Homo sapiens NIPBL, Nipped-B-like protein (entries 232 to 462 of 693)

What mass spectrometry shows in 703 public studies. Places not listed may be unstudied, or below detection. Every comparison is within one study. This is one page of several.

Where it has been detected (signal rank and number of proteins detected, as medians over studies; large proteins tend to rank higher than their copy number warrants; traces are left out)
• HFFF2 cells: #2500 of 6700 (1 study)
• bone marrow mesenchymal stem cells: #2300 of 5500 (2 studies, 1800 to 2800)
• iPSC-derived cardiomyocytes: #2400 of 6200 (3 studies, 2200 to 3600)
• vertebra bone marrow: #2300 of 5400 (1 study)
• Flp-In 293 cells: #2700 of 7700 (1 study)
• naive pluripotent stem cells: #2000 of 4300 (1 study)
• EBC-1 cells: #2600 of 7100 (1 study)
• Caco-2 cells: #2600 of 7100 (2 studies, 1800 to 3500)
• RH36 cells: #2000 of 4300 (1 study)
• MKL-1 cells (Homo sapiens with Merkel cell polyomavirus): #2000 of 3900 (1 study)
• SK-OV-3 cells: #2200 of 4800 (3 studies, 1200 to 2700)
• GAMG cells: #2600 of 7000 (2 studies, 2500 to 2800)
• NCI-H1975 cells: #2800 of 7900 (1 study)
• induced neurons: #2800 of 7600 (3 studies, 1900 to 3200)
• ERα-CALUX cells: #2200 of 4700 (1 study)
• MOLM-13 cells: #2800 of 7600 (2 studies, 1800 to 3800)
• H9 embryonic stem cells: #2200 of 4600 (1 study)
• SD-1 cells: #2400 of 5700 (1 study)
• T24 cells: #2800 of 7700 (2 studies, 1400 to 4300)
• DLD-1 cells: #2600 of 6600 (5 studies, 1800 to 4900)
• kidney organoids: #2100 of 4200 (1 study)
• metastatic pancreatic ductal adenocarcinoma tumor: #2700 of 7000 (1 study)
• thymus: #1800 of 3100 (1 study)
• HEK293 cells: #2700 of 6800 (37 studies, middle half 1800 to 3200)
• peripheral blood leukocytes: #2100 of 4100 (1 study)
• LNCaP cells: #2600 of 6300 (3 studies, 1700 to 3700)
• HAP1 cells: #2800 of 7100 (10 studies, middle half 1400 to 3400)
• chronic lymphocytic leukemia cells: #2100 of 4000 (2 studies, 1400 to 2900)
• A549-hACE2 cells: #2700 of 6700 (1 study)
• LGG275 astrocytoma cells: #2400 of 5300 (1 study)
• skin: #2400 of 5200 (1 study)
• SW480 cells: #2900 of 7400 (6 studies, 2300 to 5500)
• KM12C cells: #2800 of 6800 (1 study)
• iPSC-derived astrocytes (Homo sapiens with JC polyomavirus): #2900 of 7600 (1 study)
• Calu-3 cells: #2900 of 7400 (2 studies, 1700 to 4100)
• A549-hACE2 cells (Homo sapiens with Severe acute respiratory syndrome coronavirus 2): #2800 of 6700 (1 study)
• pancreatic tumor: #3100 of 8200 (2 studies, 2400 to 3800)
• OV231 cells: #2900 of 7200 (1 study)
• HBLAK cells: #1700 of 2400 (1 study)
• blood neutrophils: #2100 of 4000 (5 studies, 260 to 2600)
• OVCAR-3 cells: #3200 of 8700 (2 studies, 2000 to 4400)
• bladder cancer cell lines: #2400 of 4900 (1 study)
• iPSC-derived neurons: #2900 of 6900 (5 studies, 2400 to 4200)
• VL-17A cells: #2700 of 6100 (1 study)
• intrahepatic cholangiocarcinoma cell lines: #1800 of 2700 (1 study)
• AML blasts: #2600 of 5800 (2 studies, 2000 to 3300)
• MCF-7 cells: #2900 of 7000 (14 studies, middle half 1800 to 3600)
• neutrophils: #2000 of 3200 (3 studies, 1200 to 3300)
• HCT116 cells: #2800 of 6300 (21 studies, middle half 2300 to 3600)
• U2OS cells: #3000 of 7000 (10 studies, middle half 1400 to 4000)
• SK-N-BE(2) cells: #2900 of 6600 (2 studies, 1500 to 4200)
• MFM223 and MDA-MB-231 cells: #3000 of 6900 (1 study)
• pericytes (Homo sapiens with Severe acute respiratory syndrome coronavirus 2): #2900 of 6500 (1 study)
• BT-474 cells: #2700 of 5800 (4 studies, 1000 to 3800)
• AC16 cells: #2900 of 6500 (2 studies, 1900 to 3800)
• HEK293 Flp-In cells: #3300 of 8400 (1 study)
• pericytes (Homo sapiens with Human immunodeficiency virus 1 with Severe acute respiratory syndrome coronavirus 2): #2900 of 6500 (1 study)
• A549 cells: #3000 of 7100 (16 studies, middle half 2400 to 4000)
• heart left ventricle: #2600 of 5300 (2 studies, 1200 to 4000)
• cerebral organoids: #2800 of 6100 (7 studies, 1900 to 4600)
• pancreatic cancer cells: #3000 of 7000 (2 studies, 2900 to 3200)
• aortic smooth muscle cells: #2600 of 5300 (1 study)
• A431 cells: #3300 of 8000 (2 studies, 3200 to 3300)
• intermediate monocytes: #2300 of 4100 (1 study)
• kidney: #2100 of 3200 (1 study)
• MCF10A cells: #3100 of 7200 (5 studies, 1400 to 5200)
• double-positive cells: #2800 of 5800 (1 study)
• JHOC-5 cells: #3100 of 6900 (2 studies, 1400 to 4800)
• pericytes: #3000 of 6500 (1 study)
• brain organoids (Homo sapiens with Oropouche virus): #2700 of 5200 (1 study)
• monocytes: #2300 of 3900 (1 study)
• HCCLM3 cells: #2900 of 5800 (1 study)
• melanoma: #3200 of 7400 (2 studies, 2500 to 4000)
• BJ-5ta cells: #3000 of 6400 (1 study)
• C-28/I2 cells: #2300 of 3800 (1 study)
• neurons: #2900 of 5800 (1 study)
• RD cells: #3300 of 7700 (2 studies, 2200 to 4400)
• urothelial tumoroids: #2300 of 3800 (1 study)
• esophagus: #2900 of 5900 (2 studies, 2800 to 3000)
• Jurkat cells: #3100 of 6800 (11 studies, middle half 2100 to 3600)
• CD3+ T cells: #2100 of 3100 (1 study)
• H1299 cells: #3300 of 7500 (2 studies, 2700 to 3900)
• RKO cells: #3200 of 7000 (5 studies, 570 to 3700)
• HPB-ALL cells: #2200 of 3200 (1 study)
• SK-MEL-147 cells: #3400 of 8000 (1 study)
• A549 cells (Homo sapiens with Influenza A virus): #3600 of 8600 (3 studies, 1800 to 3700)
• liver sinusoidal endothelial cells: #3200 of 6800 (1 study)
• cancer cell lines: #3200 of 6900 (2 studies, 2700 to 3800)
• SKOV3-IP1 cells: #3100 of 6300 (1 study)
• colon cancer cells: #3000 of 6100 (1 study)
• glioblastoma cells: #3600 of 8700 (2 studies, 1100 to 6100)
• MV4-11 cells: #3100 of 6300 (6 studies, 1800 to 3900)
• iPSC-derived macrophages: #3700 of 9100 (1 study)
• KM12 cells: #2900 of 5500 (2 studies, 2100 to 3700)
• OE33 cells: #2600 of 4600 (2 studies, 2400 to 2900)
• hTERT RPE-1 cells: #3500 of 7800 (2 studies, 2000 to 4900)
• Ramos cells: #3200 of 6700 (2 studies, 1700 to 4700)
• PC-3 cells: #3300 of 7000 (6 studies, 1700 to 4000)
• WM239A cells: #3300 of 7200 (1 study)
• lymphoma cell lines: #3800 of 9100 (1 study)
• AMO-1 cells: #2500 of 3900 (2 studies, 1500 to 3400)
• pelvis: #2900 of 5400 (1 study)
• MM.1S cells: #3100 of 5900 (7 studies, 470 to 3600)
• HSB-2 cells: #2300 of 3300 (1 study)
• HMC3 cells: #3600 of 8100 (2 studies, 3100 to 4100)
• liver: #2800 of 4900 (3 studies, 2800 to 3500)
• skeletal muscle: #2900 of 5100 (1 study)
• colorectal cancer organoids: #3200 of 6300 (2 studies, 2300 to 4100)
• H460 cells: #3300 of 6500 (1 study)
• dermal microvascular endothelial cells: #3300 of 6700 (2 studies, 2400 to 4200)
• HMy2.C1R cells: #3600 of 7700 (1 study)
• lung adenocarcinoma cells: #3400 of 7100 (2 studies, 1900 to 4900)
• cortical organoids: #3000 of 5500 (2 studies, 2500 to 3500)
• PSN1 cells: #3900 of 8900 (1 study)
• pelvis bone marrow: #3000 of 5500 (1 study)
• CD8+ CAR-T cells: #3300 of 6400 (1 study)
• CD34+ bone marrow cells: #2700 of 4100 (1 study)
• lung tumor: #3200 of 5800 (2 studies, 3100 to 3300)
• THP-1 macrophages: #3100 of 5500 (5 studies, 580 to 3500)
• SW1463 cells: #3900 of 8600 (1 study)
• telencephalic organoids: #3200 of 5900 (1 study)
• LOUCY cells: #2500 of 3600 (1 study)
• HSMM-C3 cells: #2700 of 4100 (1 study)
• colon organoids: #3600 of 7500 (1 study)
• LS1034 cells: #3700 of 7900 (1 study)
• HepG2 cells: #3600 of 7400 (12 studies, middle half 2600 to 4500)
• pluripotent stem cells: #3200 of 5600 (1 study)
• breast tumor: #2900 of 4700 (2 studies, 2700 to 3100)
• RPMI-8226 cells: #3300 of 6200 (2 studies)
• diffuse intrinsic pontine glioma cells: #2700 of 4100 (1 study)
• placenta barrier model: #3600 of 7000 (1 study)
• SCaBER cells: #3100 of 5400 (1 study)
• H441 cells: #3700 of 7600 (3 studies, 1800 to 4200)
• NCI-H2030 cells: #3400 of 6200 (1 study)
• PNT1A cells: #3100 of 5300 (1 study)
• BeWo b30 cells: #2700 of 4000 (1 study)
• RCC4 cells: #3400 of 6300 (1 study)
• aortic endothelial cells: #4000 of 8600 (1 study)
• brain endothelial cells: #4000 of 8500 (1 study)
• neural stem cells: #4000 of 8400 (2 studies, 3300 to 4700)
• synovial membrane: #3600 of 7000 (1 study)
• colon: #3300 of 5600 (2 studies, 2600 to 4000)
• HT-29 cells: #4000 of 8300 (4 studies, 520 to 5000)
• organotypic epidermis: #3600 of 6700 (1 study)
• DU145 cells: #3500 of 6200 (2 studies, 3400 to 3600)
• A375 cells: #3600 of 6800 (7 studies, 1900 to 4700)
• U-87 MG cells: #3900 of 7900 (2 studies, 3300 to 4600)
• EA.hy926 cells: #3900 of 7900 (2 studies, 3400 to 4500)
• SCC13 cells: #2900 of 4400 (1 study)
• OV81.2 cells: #3800 of 7200 (1 study)
• pancreas: #3500 of 6300 (2 studies, 2800 to 4300)
• BLM cells: #3900 of 7700 (1 study)
• transplanted colon organoids: #3700 of 6700 (1 study)
• exocrine pancreas parenchyma: #3500 of 5900 (1 study)
• mobilized peripheral blood CD34+ cells: #4100 of 8300 (1 study)
• prostate cancer organoids: #3800 of 7100 (1 study)
• skull: #3200 of 5100 (1 study)
• granulosa cells: #3100 of 4600 (1 study)
• A549 cells (Homo sapiens with Influenza B virus): #3300 of 5300 (1 study)
• iPSC-derived cardiomyocyte differentiation culture: #3000 of 4400 (1 study)
• HUVEC-CS cells: #3500 of 5900 (1 study)
• vertebra: #3400 of 5700 (1 study)
• iPSC-derived myoblasts: #3500 of 5700 (1 study)
• lung endothelial cells: #4200 of 8500 (1 study)
• astrocytes (Homo sapiens with Human immunodeficiency virus 1 with Severe acute respiratory syndrome coronavirus 2): #3400 of 5600 (1 study)
• leukemic stem/progenitor cells: #4100 of 7800 (1 study)
• HCT-15 cells: #3600 of 5900 (2 studies, 2900 to 4200)
• Huh1 cells: #3600 of 5900 (2 studies, 1600 to 5500)
• H4 cells: #3300 of 5100 (1 study)
• ovarian tumor: #4000 of 7300 (3 studies, 2800 to 5400)
• kidney endothelial cells: #4300 of 8500 (1 study)
• HUVEC: #4400 of 8900 (2 studies, 3700 to 5200)
• astrocytes (Homo sapiens with Severe acute respiratory syndrome coronavirus 2): #3500 of 5600 (1 study)
• brain: #3800 of 6300 (1 study)
• T cells: #3500 of 5300 (2 studies, 3200 to 3700)
• right atrium: #3500 of 5300 (1 study)
• A549 cells (Homo sapiens with Human adenovirus C serotype 5): #3600 of 5600 (1 study)
• trophectoderm-like cells: #4500 of 8600 (1 study)
• low-grade serous ovarian carcinoma cell lines: #3600 of 5500 (1 study)
• iPSC-derived dopaminergic neurons: #4600 of 8800 (1 study)
• pancreatic islets: #3700 of 5800 (2 studies, 3100 to 4300)
• NCI-H292 cells: #3800 of 6000 (1 study)
• DKFZ-BT40 cells: #3700 of 5600 (1 study)
• induced hepatocytes: #3800 of 5900 (1 study)
• MEG-01 cells: #4200 of 7300 (2 studies, 4000 to 4500)
• astrocytes: #3700 of 5600 (1 study)
• liver endothelial cells: #4600 of 8400 (1 study)
• enteroids: #4000 of 6300 (1 study)
• liver spheroids: #3800 of 5900 (1 study)
• colorectal tumor: #4500 of 8000 (2 studies, 4000 to 5000)
• blastocyst: #3800 of 5800 (1 study)
• patient-derived tumoroids: #4100 of 6600 (1 study)
• cancer-associated fibroblasts: #4100 of 6700 (2 studies, 3800 to 4400)
• SW1990 cells: #4200 of 7000 (1 study)
• cardiac endothelial cells: #4700 of 8400 (1 study)
• EGI-1 cells: #3900 of 5800 (1 study)
• DKFZ-BT66 cells: #3900 of 5700 (1 study)
• mesangial cells: #4300 of 6800 (1 study)
• luminal progenitor cells: #4100 of 5800 (1 study)
• colon goblet cells: #4400 of 6800 (1 study)
• blood outgrowth endothelial cells: #4900 of 8300 (1 study)
• iPSC-derived astrocytes: #4500 of 6800 (4 studies, 2800 to 4700)
• GSC456 glioblastoma stem cells: #4500 of 7000 (1 study)
• kidney tubulointerstitium: #4500 of 6800 (1 study)
• articular chondrocytes: #4600 of 7200 (1 study)
• exocrine pancreas: #4500 of 6700 (1 study)
• SK-MEL-2 cells: #4400 of 6600 (1 study)
• GP2d cells: #4300 of 6200 (1 study)
• iPSC-derived endothelial cells: #4500 of 6700 (1 study)
• liver metastasis: #4600 of 7000 (1 study)
• prefrontal cortex: #5200 of 8500 (1 study)
• head and neck squamous cell carcinoma tumor: #5400 of 9200 (1 study)
• endothelial colony forming cells: #5200 of 8300 (1 study)

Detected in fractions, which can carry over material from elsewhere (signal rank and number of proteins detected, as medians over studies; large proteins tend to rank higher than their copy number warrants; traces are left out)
• Huh7 cells, nucleus: #54 of 4200 (1 study)
• Man-13 embryonic stem cells, culture medium: #170 of 2300 (1 study)
• fibroblasts, nucleus (Homo sapiens with Murine respirovirus): #390 of 6600 (1 study)
• RPE1 cells, chromatin: #340 of 4600 (1 study)
• fibroblasts, nucleus: #460 of 6600 (1 study)
• kidney organoids, extracellular matrix: #340 of 3500 (1 study)
• HEK293 cells, chromatin: #490 of 4500 (1 study)
• HEK293 cells, polysome fractions 11-20: #440 of 2300 (1 study)
• PC-3 cells, extracellular vesicles: #580 of 3600 (1 study)
• HEK293F cells, nucleus: #720 of 5100 (1 study)
• KBM-7 cells, chromatin: #580 of 3200 (1 study)
• HCT116 cells, nucleus: #580 of 2700 (1 study)
• aorta, anion exchange late peak: #460 of 1700 (1 study)
• HEK293T cells, microsomes: #890 of 5600 (1 study)
• LNCaP cells, extracellular vesicles: #790 of 3800 (1 study)
• HEK293 cells, polysome fractions 9-10: #810 of 2900 (1 study)
• HEK293 cells, Sarkosyl-soluble fraction: #930 of 3300 (1 study)
• LS1034 cells, culture medium: #1300 of 5700 (1 study)